**Smarca2 – SWI/SNF related, matrix associated, actin dependent regulator of chromatin, subfamily a, member 2, Rattus norvegicus [A0A8I6ARN7]**

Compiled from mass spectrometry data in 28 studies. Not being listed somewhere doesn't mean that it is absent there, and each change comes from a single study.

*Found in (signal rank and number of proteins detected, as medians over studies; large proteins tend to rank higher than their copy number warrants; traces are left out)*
- glomerulus — rank 810 of 6200 (1 study)
- neurointermediate lobe of pituitary — rank 1000 of 7400 (2 studies, 1000 to 1100)
- kidney tubules — rank 1200 of 5900 (1 study)
- R28 cells — rank 1000 of 4200 (1 study)
- liver — rank 1900 of 5300 (2 studies, 1300 to 2500)
- frontal cortex — rank 2100 of 6700 (1 study)
- INS-1E cells — rank 3400 of 10000 (1 study)
- heart — rank 2800 of 6400 (3 studies, 1500 to 3300)
- PC12 cells — rank 2200 of 3600 (1 study)
- cerebellum molecular layer — rank 2700 of 5100 (1 study)
- medial amygdala — rank 2500 of 4500 (1 study)
- bone marrow mesenchymal stromal cells — rank 3400 of 7300 (1 study)
- INS-1 cells — rank 2900 of 5000 (1 study)
- heart primordium — rank 3600 of 7200 (1 study)
- brain — rank 3300 of 6100 (2 studies, 2100 to 4600)
- hippocampus — rank 3900 of 8000 (3 studies, 3800 to 5000)
- cerebellar white matter — rank 3000 of 4900 (1 study)
- nucleus accumbens — rank 3400 of 5900 (2 studies, 2800 to 3900)
- cortical neurons — rank 3000 of 4700 (1 study)
- kidney — rank 4200 of 7600 (2 studies, 4000 to 4500)
- primitive heart tube — rank 4100 of 7100 (1 study)
- left atrium — rank 3800 of 5600 (1 study)
- right atrium — rank 3800 of 5700 (1 study)
- cardiomyocytes — rank 3800 of 5500 (1 study)

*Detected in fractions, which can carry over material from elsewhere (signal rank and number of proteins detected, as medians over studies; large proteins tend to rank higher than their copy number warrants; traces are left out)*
- INS-1E cells, nucleus — rank 1000 of 9300 (1 study)
- INS-1E cells, membranes — rank 2200 of 9300 (1 study)

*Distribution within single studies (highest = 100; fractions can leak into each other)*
- fractions of INS-1E cells: nucleus 100, membranes 25, whole 15, cytoplasm 7

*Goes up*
- 7-day myotubes vs undifferentiated myoblasts [membrane-enriched fraction of rat L6 myoblast cell line differentiated into myotubes]: 1.4-fold (n=3)

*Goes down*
- angiotumoroid (tumor cells plus microvascular fragments) vs microvascular fragment spheroid [angiotumoroids of primary rat breast tumor cells co-cultured with adipose-derived microvascular fragments in low-attachment culture vs spheroids of rat adipose-derived microvascular fragments grown in low-attachment culture]: 1.7-fold (n=4)

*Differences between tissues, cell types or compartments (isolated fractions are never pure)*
- cytoplasm vs total lysate [Rattus norvegicus INS-1E cells]: 2.6-fold lower (n=3)
- nucleus vs total lysate [Rattus norvegicus INS-1E cells]: 6.5-fold higher (n=3)